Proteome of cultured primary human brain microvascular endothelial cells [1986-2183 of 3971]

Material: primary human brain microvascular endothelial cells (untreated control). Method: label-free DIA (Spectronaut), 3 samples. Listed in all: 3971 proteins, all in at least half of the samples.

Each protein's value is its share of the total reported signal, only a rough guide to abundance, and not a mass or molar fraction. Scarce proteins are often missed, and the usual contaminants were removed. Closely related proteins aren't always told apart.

- SERPINB1 Leukocyte elastase inhibitor [P30740]  31 ppm
- YTHDF2 YTH domain-containing family protein 2 [Q9Y5A9]  31 ppm
- EML3 Echinoderm microtubule-associated protein-like 3 [Q32P44]  31 ppm
- CNRIP1 CB1 cannabinoid receptor-interacting protein 1 [Q96F85]  31 ppm
- PELP1 Proline-, glutamic acid- and leucine-rich protein 1 [Q8IZL8]  31 ppm
- RPS15 Small ribosomal subunit protein uS19 [P62841]  31 ppm, detected in 2 of 3
- ALG1 Chitobiosyldiphosphodolichol beta-mannosyltransferase [Q9BT22]  30 ppm
- CPSF2 Cleavage and polyadenylation specificity factor subunit 2 [Q9P2I0]  30 ppm
- NIT1 Deaminated glutathione amidase [Q86X76]  30 ppm
- LRBA Lipopolysaccharide-responsive and beige-like anchor protein [P50851]  30 ppm
- GLRX Glutaredoxin-1 [P35754]  30 ppm
- EPS15 Epidermal growth factor receptor substrate 15 [P42566]  30 ppm
- EXOC1 Exocyst complex component 1 [Q9NV70]  30 ppm
- C11orf68 UPF0696 protein C11orf68 [Q9H3H3]  30 ppm
- RNF181 E3 ubiquitin-protein ligase RNF181 [Q9P0P0]  30 ppm
- CC2D1A Coiled-coil and C2 domain-containing protein 1A [Q6P1N0]  30 ppm
- ADD3 Gamma-adducin [Q9UEY8]  30 ppm
- ABCF2 ATP-binding cassette sub-family F member 2 [Q9UG63]  30 ppm
- HDHD5 Haloacid dehalogenase-like hydrolase domain-containing 5 [Q9BXW7]  30 ppm
- PCK2 Phosphoenolpyruvate carboxykinase [GTP], mitochondrial [Q16822]  30 ppm
- PYGL Glycogen phosphorylase, liver form [P06737]  30 ppm
- MAP3K7 Mitogen-activated protein kinase kinase kinase 7 [O43318]  30 ppm
- DNPH1 5-hydroxymethyl-dUMP N-hydrolase [O43598]  30 ppm
- SPAG5 Sperm-associated antigen 5 [Q96R06]  30 ppm
- CCAR1 Cell division cycle and apoptosis regulator protein 1 [Q8IX12]  30 ppm
- FAF1 FAS-associated factor 1 [Q9UNN5]  30 ppm
- RIOX1 Ribosomal oxygenase 1 [Q9H6W3]  30 ppm
- TRIP13 Pachytene checkpoint protein 2 homolog [Q15645]  30 ppm
- PAWR PRKC apoptosis WT1 regulator protein [Q96IZ0]  30 ppm
- ADAM15 Disintegrin and metalloproteinase domain-containing protein 15 [Q13444]  30 ppm
- POLDIP3 Polymerase delta-interacting protein 3 [Q9BY77]  30 ppm
- SNX17 Sorting nexin-17 [Q15036]  30 ppm
- NAPG Gamma-soluble NSF attachment protein [Q99747]  30 ppm
- SAFB2 Scaffold attachment factor B2 [Q14151]  30 ppm
- ARF5 ADP-ribosylation factor 5 [P84085]  29 ppm
- FOCAD Focadhesin [Q5VW36]  29 ppm
- TRIM21 E3 ubiquitin-protein ligase TRIM21 [P19474]  29 ppm
- HGH1 Protein HGH1 homolog [Q9BTY7]  29 ppm
- SELENOH Selenoprotein H [Q8IZQ5]  29 ppm
- CSTF3 Cleavage stimulation factor subunit 3 [Q12996]  29 ppm
- PPP6R3 Serine/threonine-protein phosphatase 6 regulatory subunit 3 [Q5H9R7]  29 ppm
- PHF6 PHD finger protein 6 [Q8IWS0]  29 ppm
- TSFM Elongation factor Ts, mitochondrial [P43897]  29 ppm
- DPM3 Dolichol-phosphate mannosyltransferase subunit 3 [Q9P2X0]  29 ppm
- PDCD11 Protein RRP5 homolog [Q14690]  29 ppm
- SPR Sepiapterin reductase [P35270]  29 ppm
- MTX1 Metaxin-1 [Q13505]  29 ppm
- ARL1 ADP-ribosylation factor-like protein 1 [P40616]  29 ppm
- RPS6KA3 Ribosomal protein S6 kinase alpha-3 [P51812]  29 ppm
- ACSS2 Acetyl-coenzyme A synthetase, cytoplasmic [Q9NR19]  29 ppm
- SMAD1 Mothers against decapentaplegic homolog 1 [Q15797]  29 ppm
- OSGEP tRNA N6-adenosine threonylcarbamoyltransferase [Q9NPF4]  29 ppm
- NDUFS6 NADH dehydrogenase [ubiquinone] iron-sulfur protein 6, mitochondrial [O75380]  29 ppm
- RRAS Ras-related protein R-Ras [P10301]  29 ppm
- TMED7 Transmembrane emp24 domain-containing protein 7 [Q9Y3B3]  29 ppm
- HLA-B HLA class I histocompatibility antigen, B alpha chain [P01889]  29 ppm
- PDXK Pyridoxal kinase [O00764]  29 ppm
- BCL10 B-cell lymphoma/leukemia 10 [O95999]  29 ppm
- ABLIM1 Actin-binding LIM protein 1 [O14639]  29 ppm
- PPP2R5E Serine/threonine-protein phosphatase 2A 56 kDa regulatory subunit epsilon isoform [Q16537]  29 ppm
- AGO2 Protein argonaute-2 [Q9UKV8]  29 ppm
- GSTM3 Glutathione S-transferase Mu 3 [P21266]  29 ppm
- SCARB1 Scavenger receptor class B member 1 [Q8WTV0]  29 ppm
- RPP30 Ribonuclease P protein subunit p30 [P78346]  29 ppm
- SELENOF Selenoprotein F [O60613]  29 ppm
- FAHD2A Oxaloacetate tautomerase FAHD2A, mitochondrial [Q96GK7]  29 ppm
- ATP5E [_DALKTEFK_.2]  29 ppm
- TBL2 Transducin beta-like protein 2 [Q9Y4P3]  29 ppm
- SETD3 Actin-histidine N-methyltransferase [Q86TU7]  29 ppm
- ME1 NADP-dependent malic enzyme [P48163]  29 ppm
- SACM1L Phosphatidylinositol-3-phosphatase SAC1 [Q9NTJ5]  29 ppm
- GATD1 Glutamine amidotransferase-like class 1 domain-containing protein 1 [Q8NB37]  29 ppm
- SON Protein SON [P18583]  29 ppm
- DERA Deoxyribose-phosphate aldolase [Q9Y315]  29 ppm
- MVD Diphosphomevalonate decarboxylase [P53602]  29 ppm
- SEC14L2 SEC14-like protein 2 [O76054]  29 ppm
- RPE Ribulose-phosphate 3-epimerase [Q96AT9]  29 ppm
- CHMP1A Charged multivesicular body protein 1a [Q9HD42]  28 ppm
- MRPL9 Large ribosomal subunit protein bL9m [Q9BYD2]  28 ppm
- SFN 14-3-3 protein sigma [P31947]  28 ppm
- PPIL1 Peptidyl-prolyl cis-trans isomerase-like 1 [Q9Y3C6]  28 ppm
- TMED4 Transmembrane emp24 domain-containing protein 4 [Q7Z7H5]  28 ppm
- RBM17 Splicing factor 45 [Q96I25]  28 ppm
- MRPL53 Large ribosomal subunit protein mL53 [Q96EL3]  28 ppm
- PIK3C2A Phosphatidylinositol 4-phosphate 3-kinase C2 domain-containing subunit alpha [O00443]  28 ppm
- PTPRF Receptor-type tyrosine-protein phosphatase F [P10586]  28 ppm
- PCBD1 Pterin-4-alpha-carbinolamine dehydratase [P61457]  28 ppm
- DYNLT1 Dynein light chain Tctex-type 1 [P63172]  28 ppm
- CBL E3 ubiquitin-protein ligase CBL [P22681]  28 ppm
- MRPL43 Large ribosomal subunit protein mL43 [Q8N983]  28 ppm
- SRSF10 Serine/arginine-rich splicing factor 10 [O75494]  28 ppm
- TMEM2 [_HATFVDGLSIHHSFSR_.4]  28 ppm
- NOP9 Nucleolar protein 9 [Q86U38]  28 ppm
- GSDMD Gasdermin-D [P57764]  28 ppm
- TACC1 Transforming acidic coiled-coil-containing protein 1 [O75410]  28 ppm
- PDE12 2',5'-phosphodiesterase 12 [Q6L8Q7]  28 ppm
- RABGAP1 Rab GTPase-activating protein 1 [Q9Y3P9]  28 ppm
- FAM107B Protein FAM107B [Q9H098]  28 ppm
- VAC14 Protein VAC14 homolog [Q08AM6]  28 ppm
- NOP2 28S rRNA (cytosine(4447)-C(5))-methyltransferase [P46087]  28 ppm
- EXOSC4 Exosome complex component RRP41 [Q9NPD3]  28 ppm
- WDR12 Ribosome biogenesis protein WDR12 [Q9GZL7]  28 ppm
- RHEB GTP-binding protein Rheb [Q15382]  28 ppm
- UQCRQ Cytochrome b-c1 complex subunit 8 [O14949]  28 ppm
- ARFGAP2 ADP-ribosylation factor GTPase-activating protein 2 [Q8N6H7]  28 ppm
- RANBP3 Ran-binding protein 3 [Q9H6Z4]  28 ppm
- FAM3C Protein FAM3C [Q92520]  28 ppm
- TRADD Tumor necrosis factor receptor type 1-associated DEATH domain protein [Q15628]  28 ppm
- SMC4 Structural maintenance of chromosomes protein 4 [Q9NTJ3]  27 ppm
- NAPRT Nicotinate phosphoribosyltransferase [Q6XQN6]  27 ppm
- SEC24A Protein transport protein Sec24A [O95486]  27 ppm
- PQBP1 Polyglutamine-binding protein 1 [O60828]  27 ppm
- VPS33A Vacuolar protein sorting-associated protein 33A [Q96AX1]  27 ppm
- LANCL2 LanC-like protein 2 [Q9NS86]  27 ppm
- MRPL11 Large ribosomal subunit protein uL11m [Q9Y3B7]  27 ppm
- OLFML3 Olfactomedin-like protein 3 [Q9NRN5]  27 ppm
- SLC25A1 Tricarboxylate transport protein, mitochondrial [P53007]  27 ppm
- RIC8A Chaperone Ric-8A [Q9NPQ8]  27 ppm
- MRPL13 Large ribosomal subunit protein uL13m [Q9BYD1]  27 ppm
- CENPT Centromere protein T [Q96BT3]  27 ppm
- ARL3 ADP-ribosylation factor-like protein 3 [P36405]  27 ppm
- MRPL38 Large ribosomal subunit protein mL38 [Q96DV4]  27 ppm
- PPFIA1 Liprin-alpha-1 [Q13136]  27 ppm
- ABHD10 Palmitoyl-protein thioesterase ABHD10, mitochondrial [Q9NUJ1]  27 ppm
- RAB21 Ras-related protein Rab-21 [Q9UL25]  27 ppm
- ZMPSTE24 CAAX prenyl protease 1 homolog [O75844]  27 ppm
- MRE11 Double-strand break repair protein MRE11 [P49959]  27 ppm
- LARP4B La-related protein 4B [Q92615]  27 ppm
- MTMR6 Phosphatidylinositol-3,5-bisphosphate 3-phosphatase MTMR6 [Q9Y217]  27 ppm
- MAD2L1 Mitotic spindle assembly checkpoint protein MAD2A [Q13257]  27 ppm
- FAM49A [_DAIQNPNDIQLQEK_.2]  27 ppm
- TRMT112 Multifunctional methyltransferase subunit TRM112-like protein [Q9UI30]  27 ppm
- EIF2B4 Translation initiation factor eIF2B subunit delta [Q9UI10]  27 ppm
- LMF2 Lipase maturation factor 2 [Q9BU23]  27 ppm
- RAB8B Ras-related protein Rab-8B [Q92930]  27 ppm
- GIT2 ARF GTPase-activating protein GIT2 [Q14161]  27 ppm
- ASF1A Histone chaperone ASF1A [Q9Y294]  27 ppm
- CCS Copper chaperone for superoxide dismutase [O14618]  27 ppm
- UBE2Z Ubiquitin-conjugating enzyme E2 Z [Q9H832]  27 ppm
- IK Protein Red [Q13123]  27 ppm
- KPNA1 Importin subunit alpha-5 [P52294]  27 ppm
- CDC27 Cell division cycle protein 27 homolog [P30260]  27 ppm
- NDUFA2 NADH dehydrogenase [ubiquinone] 1 alpha subcomplex subunit 2 [O43678]  27 ppm
- DNAAF5 Dynein axonemal assembly factor 5 [Q86Y56]  26 ppm
- LZIC Protein LZIC [Q8WZA0]  26 ppm
- GPD1L Glycerol-3-phosphate dehydrogenase 1-like protein [Q8N335]  26 ppm
- OPA3 Optic atrophy 3 protein [Q9H6K4]  26 ppm, detected in 2 of 3
- ARFGEF2 Brefeldin A-inhibited guanine nucleotide-exchange protein 2 [Q9Y6D5]  26 ppm
- HSDL2 Hydroxysteroid dehydrogenase-like protein 2 [Q6YN16]  26 ppm
- SBNO1 Protein strawberry notch homolog 1 [A3KN83]  26 ppm
- DDX47 Probable ATP-dependent RNA helicase DDX47 [Q9H0S4]  26 ppm
- USP4 Ubiquitin carboxyl-terminal hydrolase 4 [Q13107]  26 ppm
- VPS52 Vacuolar protein sorting-associated protein 52 homolog [Q8N1B4]  26 ppm
- CHMP3 Charged multivesicular body protein 3 [Q9Y3E7]  26 ppm
- EPN1 Epsin-1 [Q9Y6I3]  26 ppm
- CHMP1B Charged multivesicular body protein 1b [Q7LBR1]  26 ppm
- FOXK1 Forkhead box protein K1 [P85037]  26 ppm
- BCR Breakpoint cluster region protein [P11274]  26 ppm
- NUP188 Nucleoporin NUP188 [Q5SRE5]  26 ppm
- ACOT13 Acyl-coenzyme A thioesterase 13 [Q9NPJ3]  26 ppm
- MCC Colorectal mutant cancer protein [P23508]  26 ppm
- MTHFD2 Bifunctional methylenetetrahydrofolate dehydrogenase/cyclohydrolase, mitochondrial [P13995]  26 ppm
- ZFR Zinc finger RNA-binding protein [Q96KR1]  26 ppm
- TRIP10 Cdc42-interacting protein 4 [Q15642]  26 ppm
- THEM6 Protein THEM6 [Q8WUY1]  26 ppm
- DHX36 ATP-dependent DNA/RNA helicase DHX36 [Q9H2U1]  26 ppm
- KIF23 Kinesin-like protein KIF23 [Q02241]  26 ppm
- BCS1L Mitochondrial chaperone BCS1 [Q9Y276]  26 ppm
- CRIM1 Cysteine-rich motor neuron 1 protein [Q9NZV1]  26 ppm
- TIMM8B Mitochondrial import inner membrane translocase subunit Tim8 B [Q9Y5J9]  26 ppm
- CTNNBL1 Beta-catenin-like protein 1 [Q8WYA6]  26 ppm
- NDUFA6 NADH dehydrogenase [ubiquinone] 1 alpha subcomplex subunit 6 [P56556]  26 ppm
- PPAT Amidophosphoribosyltransferase [Q06203]  26 ppm
- FAU Ubiquitin-like FUBI-ribosomal protein eS30 fusion protein [P62861]  26 ppm
- CLNS1A Methylosome subunit pICln [P54105]  26 ppm
- RAE1 mRNA export factor RAE1 [P78406]  26 ppm
- DERL1 Derlin-1 [Q9BUN8]  26 ppm
- TRMT1 tRNA (guanine(26)-N(2))-dimethyltransferase [Q9NXH9]  26 ppm
- AKT1 RAC-alpha serine/threonine-protein kinase [P31749]  25 ppm
- PLS1 Plastin-1 [Q14651]  25 ppm
- NUP62 Nuclear pore glycoprotein p62 [P37198]  25 ppm
- MFAP1 Microfibrillar-associated protein 1 [P55081]  25 ppm
- TRMT10C tRNA methyltransferase 10 homolog C [Q7L0Y3]  25 ppm
- CDK17 Cyclin-dependent kinase 17 [Q00537]  25 ppm
- GJA1 Gap junction alpha-1 protein [P17302]  25 ppm
- MCCC2 Methylcrotonoyl-CoA carboxylase beta chain, mitochondrial [Q9HCC0]  25 ppm
- NIPSNAP1 Protein NipSnap homolog 1 [Q9BPW8]  25 ppm
- ACOX1 Peroxisomal acyl-coenzyme A oxidase 1 [Q15067]  25 ppm
- TTC1 Tetratricopeptide repeat protein 1 [Q99614]  25 ppm
- GOLM1 Golgi membrane protein 1 [Q8NBJ4]  25 ppm
- ABRACL Costars family protein ABRACL [Q9P1F3]  25 ppm
- FAM114A2 Protein FAM114A2 [Q9NRY5]  25 ppm
- LRRC8C Volume-regulated anion channel subunit LRRC8C [Q8TDW0]  25 ppm
- TAP2 Antigen peptide transporter 2 [Q03519]  25 ppm
- CYB5R1 NADH-cytochrome b5 reductase 1 [Q9UHQ9]  25 ppm
- ALDH6A1 Methylmalonate-semialdehyde/malonate-semialdehyde dehydrogenase [acylating], mitochondrial [Q02252]  25 ppm
- IMPAD1 [_VLALLDVPDKSQEK_.3]  25 ppm
- PPIH Peptidyl-prolyl cis-trans isomerase H [O43447]  25 ppm